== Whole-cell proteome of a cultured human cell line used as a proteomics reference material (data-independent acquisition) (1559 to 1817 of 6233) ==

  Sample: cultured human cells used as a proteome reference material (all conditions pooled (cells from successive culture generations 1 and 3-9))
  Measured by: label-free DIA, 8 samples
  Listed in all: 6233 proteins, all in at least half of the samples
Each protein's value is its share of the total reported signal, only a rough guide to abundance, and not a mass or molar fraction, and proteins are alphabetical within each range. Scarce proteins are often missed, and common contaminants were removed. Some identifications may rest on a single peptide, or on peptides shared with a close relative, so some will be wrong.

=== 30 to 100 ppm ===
  AACS (Acetoacetyl-CoA synthetase) [Q86V21]
  ABCD1 (ATP-binding cassette sub-family D member 1) [P33897]
  ABCD3 (ATP-binding cassette sub-family D member 3) [P28288]
  ACADM (Medium-chain specific acyl-CoA dehydrogenase, mitochondrial) [P11310]
  ACAP2 (Arf-GAP with coiled-coil, ANK repeat and PH domain-containing protein 2) [Q15057]
  ACBD3 (Golgi resident protein GCP60) [Q9H3P7]
  ADAM10 (Disintegrin and metalloproteinase domain-containing protein 10) [O14672]
  AGFG1 (Arf-GAP domain and FG repeat-containing protein 1) [P52594]
  AHCYL1 (S-adenosylhomocysteine hydrolase-like protein 1) [O43865]
  AKR1C2 (Aldo-keto reductase family 1 member C2) [P52895]
  ALDH16A1 (Aldehyde dehydrogenase family 16 member A1) [Q8IZ83]
  ALDH3B1 (Aldehyde dehydrogenase family 3 member B1) [P43353]
  ANO10 (Anoctamin-10) [Q9NW15]
  AP1B1 (AP-1 complex subunit beta-1) [Q10567]
  AP3D1 (AP-3 complex subunit delta-1) [O14617]
  APOL2 (Apolipoprotein L2) [Q9BQE5]
  ARFGEF1 (Brefeldin A-inhibited guanine nucleotide-exchange protein 1) [Q9Y6D6]
  ARL2 (ADP-ribosylation factor-like protein 2) [P36404]
  ATP5MF (ATP synthase F(0) complex subunit f, mitochondrial) [P56134]
  ATP6AP1 (V-type proton ATPase subunit S1) [Q15904]
  ATXN10 (Ataxin-10) [Q9UBB4]
  AUP1 (Lipid droplet-regulating VLDL assembly factor AUP1) [Q9Y679]
  B2M (Beta-2-microglobulin) [P61769]
  BAIAP2 (BAR/IMD domain-containing adapter protein 2) [Q9UQB8]
  BOP1 (Ribosome biogenesis protein BOP1) [Q14137]
  CAP2 (Adenylyl cyclase-associated protein 2) [P40123]
  CBX5 (Chromobox protein homolog 5) [P45973]
  CD59 (CD59 glycoprotein) [P13987]
  CD9 (CD9 antigen) [P21926]
  CDC5L (Cell division cycle 5-like protein) [Q99459]
  CDK11B (Cyclin-dependent kinase 11B) [P21127]
  CDK3 (Cyclin-dependent kinase 3) [Q00526]
  CEP55 (Centrosomal protein of 55 kDa) [Q53EZ4]
  CFAP20 (Cilia- and flagella-associated protein 20) [Q9Y6A4]
  CHMP1B (Charged multivesicular body protein 1b) [Q7LBR1]
  CHMP2A (Charged multivesicular body protein 2a) [O43633]
  CHTOP (Chromatin target of PRMT1 protein) [Q9Y3Y2]
  CIRBP (Cold-inducible RNA-binding protein) [Q14011]
  CLCN7 (H(+)/Cl(-) exchange transporter 7) [P51798]
  CLIP1 (CAP-Gly domain-containing linker protein 1) [P30622]
  CLPP (ATP-dependent Clp protease proteolytic subunit, mitochondrial) [Q16740]
  CNOT1 (CCR4-NOT transcription complex subunit 1) [A5YKK6]
  COPE (Coatomer subunit epsilon) [O14579]
  COPS2 (COP9 signalosome complex subunit 2) [P61201]
  CPNE8 (Copine-8) [Q86YQ8]
  CRK (Adapter molecule crk) [P46108]
  CSTF3 (Cleavage stimulation factor subunit 3) [Q12996]
  CTBP1 (C-terminal-binding protein 1) [Q13363]
  CTBP2 (C-terminal-binding protein 2) [P56545]
  CTNNB1 (Catenin beta-1) [P35222]
  CTPS1 (CTP synthase 1) [P17812]
  CUL4B (Cullin-4B) [Q13620]
  CYB5R1 (NADH-cytochrome b5 reductase 1) [Q9UHQ9]
  CYP2S1 (Cytochrome P450 2S1) [Q96SQ9]
  CYP4F11 (Cytochrome P450 4F11) [Q9HBI6]
  DCTPP1 (dCTP pyrophosphatase 1) [Q9H773]
  DDX42 (ATP-dependent RNA helicase DDX42) [Q86XP3]
  DHRS3 (Short-chain dehydrogenase/reductase 3) [O75911]
  DIAPH1 (Protein diaphanous homolog 1) [O60610]
  DNAJC2 (DnaJ homolog subfamily C member 2) [Q99543]
  DR1 (Protein Dr1) [Q01658]
  DUSP3 (Dual specificity protein phosphatase 3) [P51452]
  DYNC1LI1 (Cytoplasmic dynein 1 light intermediate chain 1) [Q9Y6G9]
  EBNA1BP2 (Probable rRNA-processing protein EBP2) [Q99848]
  EEF1A2 (Elongation factor 1-alpha 2) [Q05639]
  EIF2AK2 (Interferon-induced, double-stranded RNA-activated protein kinase) [P19525]
  EIF2B5 (Translation initiation factor eIF2B subunit epsilon) [Q13144]
  ELAC2 (Zinc phosphodiesterase ELAC protein 2) [Q9BQ52]
  ENAH (Protein enabled homolog) [Q8N8S7]
  EPB41L2 (Band 4.1-like protein 2) [O43491]
  EPS15L1 (Epidermal growth factor receptor substrate 15-like 1) [Q9UBC2]
  EPS8L2 (Epidermal growth factor receptor kinase substrate 8-like protein 2) [Q9H6S3]
  FAM136A (Protein FAM136A) [Q96C01]
  FAM98B (Protein FAM98B) [Q52LJ0]
  FLII (Protein flightless-1 homolog) [Q13045]
  GALNT2 (Polypeptide N-acetylgalactosaminyltransferase 2) [Q10471]
  GCSH (Glycine cleavage system H protein, mitochondrial) [P23434]
  GGCT (Gamma-glutamylcyclotransferase) [O75223]
  GIPC1 (PDZ domain-containing protein GIPC1) [O14908]
  GLB1 (Beta-galactosidase) [P16278]
  GNG12 (Guanine nucleotide-binding protein G(I)/G(S)/G(O) subunit gamma-12) [Q9UBI6]
  GNG5 (Guanine nucleotide-binding protein G(I)/G(S)/G(O) subunit gamma-5) [P63218]
  GPAT3 (Glycerol-3-phosphate acyltransferase 3) [Q53EU6]
  GRB10 (Growth factor receptor-bound protein 10) [Q13322]
  HDHD3 (Haloacid dehalogenase-like hydrolase domain-containing protein 3) [Q9BSH5]
  HMGN1 (Non-histone chromosomal protein HMG-14) [P05114]
  HMOX2 (Heme oxygenase 2) [P30519]
  HSDL2 (Hydroxysteroid dehydrogenase-like protein 2) [Q6YN16]
  HSP90AB4P (Putative heat shock protein HSP 90-beta 4) [Q58FF6]
  IPO4 (Importin-4) [Q8TEX9]
  ITGA3 (Integrin alpha-3) [P26006]
  ITGAE (Integrin alpha-E) [P38570]
  ITGB4 (Integrin beta-4) [P16144]
  ITPR3 (Inositol 1,4,5-trisphosphate-gated calcium channel ITPR3) [Q14573]
  JAGN1 (Protein jagunal homolog 1) [Q8N5M9]
  JUP (Junction plakoglobin) [P14923]
  KDELR1 (ER lumen protein-retaining receptor 1) [P24390]
  KLC1 (Kinesin light chain 1) [Q07866]
  KRR1 (KRR1 small subunit processome component homolog) [Q13601]
  LAMB1 (Laminin subunit beta-1) [P07942]
  LAMTOR4 (Ragulator complex protein LAMTOR4) [Q0VGL1]
  LARP4 (La-related protein 4) [Q71RC2]
  LEMD2 (LEM domain-containing protein 2) [Q8NC56]
  LIG1 (DNA ligase 1) [P18858]
  LSM12 (Protein LSM12) [Q3MHD2]
  LSM2 (U6 snRNA-associated Sm-like protein LSm2) [Q9Y333]
  LYAR (Cell growth-regulating nucleolar protein) [Q9NX58]
  MAD2L1 (Mitotic spindle assembly checkpoint protein MAD2A) [Q13257]
  MAGT1 (Dolichyl-diphosphooligosaccharide--protein glycosyltransferase subunit MAGT1) [Q9H0U3]
  MAP2K2 (Dual specificity mitogen-activated protein kinase kinase 2) [P36507]
  METAP1 (Methionine aminopeptidase 1) [P53582]
  METTL9 (Protein-L-histidine N-pros-methyltransferase) [Q9H1A3]
  MLX (Max-like protein X) [Q9UH92]
  MOB1A (MOB kinase activator 1A) [Q9H8S9]
  MRPL24 (Large ribosomal subunit protein uL24m) [Q96A35]
  MRPL45 (Large ribosomal subunit protein mL45) [Q9BRJ2]
  MRPS23 (Small ribosomal subunit protein mS23) [Q9Y3D9]
  MRPS27 (Small ribosomal subunit protein mS27) [Q92552]
  MTREX (Exosome RNA helicase MTR4) [P42285]
  MYO6 (Unconventional myosin-VI) [Q9UM54]
  NAA10 (N-alpha-acetyltransferase 10) [P41227]
  NAGK (N-acetyl-D-glucosamine kinase) [Q9UJ70]
  NAT10 (RNA cytidine acetyltransferase) [Q9H0A0]
  NCAPG (Condensin complex subunit 3) [Q9BPX3]
  NCKAP1 (Nck-associated protein 1) [Q9Y2A7]
  NDUFA13 (NADH dehydrogenase [ubiquinone] 1 alpha subcomplex subunit 13) [Q9P0J0]
  NDUFA9 (NADH dehydrogenase [ubiquinone] 1 alpha subcomplex subunit 9, mitochondrial) [Q16795]
  NDUFAF2 (NADH dehydrogenase [ubiquinone] 1 alpha subcomplex assembly factor 2) [Q8N183]
  NDUFAF3 (NADH dehydrogenase [ubiquinone] 1 alpha subcomplex assembly factor 3) [Q9BU61]
  NDUFS7 (NADH dehydrogenase [ubiquinone] iron-sulfur protein 7, mitochondrial) [O75251]
  NDUFS8 (NADH dehydrogenase [ubiquinone] iron-sulfur protein 8, mitochondrial) [O00217]
  NHP2 (H/ACA ribonucleoprotein complex subunit 2) [Q9NX24]
  NKTR (NK-tumor recognition protein) [P30414]
  NOC2L (Nucleolar complex protein 2 homolog) [Q9Y3T9]
  NOLC1 (Nucleolar and coiled-body phosphoprotein 1) [Q14978]
  NOP16 (Nucleolar protein 16) [Q9Y3C1]
  NPTN (Neuroplastin) [Q9Y639]
  NQO2 (Ribosyldihydronicotinamide dehydrogenase [quinone]) [P16083]
  NUP107 (Nuclear pore complex protein Nup107) [P57740]
  NUP160 (Nuclear pore complex protein Nup160) [Q12769]
  NUP43 (Nucleoporin Nup43) [Q8NFH3]
  NUP98 (Nuclear pore complex protein Nup98-Nup96) [P52948]
  OGDH (2-oxoglutarate dehydrogenase complex component E1) [Q02218]
  OSBP (Oxysterol-binding protein 1) [P22059]
  OTUD6B (Deubiquitinase OTUD6B) [Q8N6M0]
  PAF1 (RNA polymerase II-associated factor 1 homolog) [Q8N7H5]
  PAIP1 (Polyadenylate-binding protein-interacting protein 1) [Q9H074]
  PALLD (Palladin) [Q8WX93]
  PCYT1A (Choline-phosphate cytidylyltransferase A) [P49585]
  PDCD11 (Protein RRP5 homolog) [Q14690]
  PDXK (Pyridoxal kinase) [O00764]
  PFDN5 (Prefoldin subunit 5) [Q99471]
  PFKL (ATP-dependent 6-phosphofructokinase, liver type) [P17858]
  PGM2 (Phosphopentomutase) [Q96G03]
  PIN4 (Peptidyl-prolyl cis-trans isomerase NIMA-interacting 4) [Q9Y237]
  PITRM1 (Presequence protease, mitochondrial) [Q5JRX3]
  PLBD2 (Putative phospholipase B-like 2) [Q8NHP8]
  PLIN2 (Perilipin-2) [Q99541]
  PMVK (Phosphomevalonate kinase) [Q15126]
  PNPT1 (Polyribonucleotide nucleotidyltransferase 1, mitochondrial) [Q8TCS8]
  POFUT1 (GDP-fucose protein O-fucosyltransferase 1) [Q9H488]
  POGLUT3 (Protein O-glucosyltransferase 3) [Q7Z4H8]
  POLE3 (DNA polymerase epsilon subunit 3) [Q9NRF9]
  POLR1C (DNA-directed RNA polymerases I and III subunit RPAC1) [O15160]
  PPID (Peptidyl-prolyl cis-trans isomerase D) [Q08752]
  PPP1R7 (Protein phosphatase 1 regulatory subunit 7) [Q15435]
  PPP2R2A (Serine/threonine-protein phosphatase 2A 55 kDa regulatory subunit B alpha isoform) [P63151]
  PPP3CA (Protein phosphatase 3 catalytic subunit alpha) [Q08209]
  PPP3CB (Serine/threonine-protein phosphatase 2B catalytic subunit beta isoform) [P16298]
  PPP5C (Serine/threonine-protein phosphatase 5) [P53041]
  PRKAA1 (5'-AMP-activated protein kinase catalytic subunit alpha-1) [Q13131]
  PRKAR2A (cAMP-dependent protein kinase type II-alpha regulatory subunit) [P13861]
  PRPF3 (U4/U6 small nuclear ribonucleoprotein Prp3) [O43395]
  PRPF4 (U4/U6 small nuclear ribonucleoprotein Prp4) [O43172]
  PRRC2C (Protein PRRC2C) [Q9Y520]
  PTK2 (Focal adhesion kinase 1) [Q05397]
  PYCR2 (Pyrroline-5-carboxylate reductase 2) [Q96C36]
  PYM1 (Partner of Y14 and mago) [Q9BRP8]
  QNG1 (Queuosine 5'-phosphate N-glycosylase/hydrolase) [Q5T6V5]
  RAB18 (Ras-related protein Rab-18) [Q9NP72]
  RAB34 (Ras-related protein Rab-34) [Q9BZG1]
  RANBP3 (Ran-binding protein 3) [Q9H6Z4]
  RBM47 (RNA-binding protein 47) [A0AV96]
  RBM4B (RNA-binding protein 4B) [Q9BQ04]
  RCN2 (Reticulocalbin-2) [Q14257]
  RDH10 (Retinol dehydrogenase 10) [Q8IZV5]
  RDH11 (Retinol dehydrogenase 11) [Q8TC12]
  REEP5 (Receptor expression-enhancing protein 5) [Q00765]
  RENBP (N-acylglucosamine 2-epimerase) [P51606]
  RHOG (Rho-related GTP-binding protein RhoG) [P84095]
  RMDN1 (Regulator of microtubule dynamics protein 1) [Q96DB5]
  RMDN3 (Regulator of microtubule dynamics protein 3) [Q96TC7]
  RPA2 (Replication protein A 32 kDa subunit) [P15927]
  RPL29 (Large ribosomal subunit protein eL29) [P47914]
  RPL39/RPL39P5 (Large ribosomal subunit protein eL39) [P62891]
  RPL7L1 (Ribosomal protein uL30-like) [Q6DKI1]
  RPS29 (Small ribosomal subunit protein uS14) [P62273]
  RPS6KA3 (Ribosomal protein S6 kinase alpha-3) [P51812]
  RRS1 (Ribosome biogenesis regulatory protein homolog) [Q15050]
  RTN3 (Reticulon-3) [O95197]
  SCO1 (Protein SCO1 homolog, mitochondrial) [O75880]
  SEPHS1 (Selenide, water dikinase 1) [P49903]
  SERPINB8 (Serpin B8) [P50452]
  SERPINB9 (Serpin B9) [P50453]
  SF3B6 (Splicing factor 3B subunit 6) [Q9Y3B4]
  SFXN3 (Sideroflexin-3) [Q9BWM7]
  SHMT1 (Serine hydroxymethyltransferase, cytosolic) [P34896]
  SLC38A1 (Sodium-coupled neutral amino acid symporter 1) [Q9H2H9]
  SLTM (SAFB-like transcription modulator) [Q9NWH9]
  SMC2 (Structural maintenance of chromosomes protein 2) [O95347]
  SMIM20 (Small integral membrane protein 20) [Q8N5G0]
  SNW1 (SNW domain-containing protein 1) [Q13573]
  SNX1 (Sorting nexin-1) [Q13596]
  SRP72 (Signal recognition particle subunit SRP72) [O76094]
  SRPRB (Signal recognition particle receptor subunit beta) [Q9Y5M8]
  SRSF5 (Serine/arginine-rich splicing factor 5) [Q13243]
  STPG2 (Sperm-tail PG-rich repeat-containing protein 2) [Q8N412]
  SUPT4H1 (Transcription elongation factor SPT4) [P63272]
  SUPT5H (Transcription elongation factor SPT5) [O00267]
  TCERG1 (Transcription elongation regulator 1) [O14776]
  TCOF1 (Treacle protein) [Q13428]
  TIMM10 (Mitochondrial import inner membrane translocase subunit Tim10) [P62072]
  TIMM9 (Mitochondrial import inner membrane translocase subunit Tim9) [Q9Y5J7]
  TJP1 (Tight junction protein 1) [Q07157]
  TLN2 (Talin-2) [Q9Y4G6]
  TLR9 (Toll-like receptor 9) [Q9NR96]
  TM9SF3 (Transmembrane 9 superfamily member 3) [Q9HD45]
  TMED10 (Transmembrane emp24 domain-containing protein 10) [P49755]
  TMEM70 (Transmembrane protein 70, mitochondrial) [Q9BUB7]
  TNKS1BP1 (182 kDa tankyrase-1-binding protein) [Q9C0C2]
  TNS3 (Tensin-3) [Q68CZ2]
  TOMM34 (Mitochondrial import receptor subunit TOM34) [Q15785]
  TOR3A (Torsin-3A) [Q9H497]
  TRA2A (Transformer-2 protein homolog alpha) [Q13595]
  TRAPPC3 (Trafficking protein particle complex subunit 3) [O43617]
  TRIM16 (Tripartite motif-containing protein 16) [O95361]
  TRNT1 (CCA tRNA nucleotidyltransferase 1, mitochondrial) [Q96Q11]
  UBE2O ((E3-independent) E2 ubiquitin-conjugating enzyme) [Q9C0C9]
  UBLCP1 (Ubiquitin-like domain-containing CTD phosphatase 1) [Q8WVY7]
  UBTF (Nucleolar transcription factor 1) [P17480]
  UFM1 (Ubiquitin-fold modifier 1) [P61960]
  UGT2B17 (UDP-glucuronosyltransferase 2B17) [O75795]
  UMPS (Uridine 5'-monophosphate synthase) [P11172]
  UNC45A (Protein unc-45 homolog A) [Q9H3U1]
  UQCRH (Cytochrome b-c1 complex subunit 6, mitochondrial) [P07919]
  USP10 (Ubiquitin carboxyl-terminal hydrolase 10) [Q14694]
  USP9X (Ubiquitin carboxyl-terminal hydrolase 9X) [Q93008]
  UTRN (Utrophin) [P46939]
  VAMP7 (Vesicle-associated membrane protein 7) [P51809]
  VPS4B (Vacuolar protein sorting-associated protein 4B) [O75351]
  WASHC4 (WASH complex subunit 4) [Q2M389]
  WASHC5 (WASH complex subunit 5) [Q12768]
  WBP11 (WW domain-binding protein 11) [Q9Y2W2]
  WDR12 (Ribosome biogenesis protein WDR12) [Q9GZL7]
  XPO5 (Exportin-5) [Q9HAV4]
  XPO6 (Exportin-6) [Q96QU8]
  YTHDF3 (YTH domain-containing family protein 3) [Q7Z739]
  ZC3H15 (Zinc finger CCCH domain-containing protein 15) [Q8WU90]
  ZNRD2 (Protein ZNRD2) [O60232]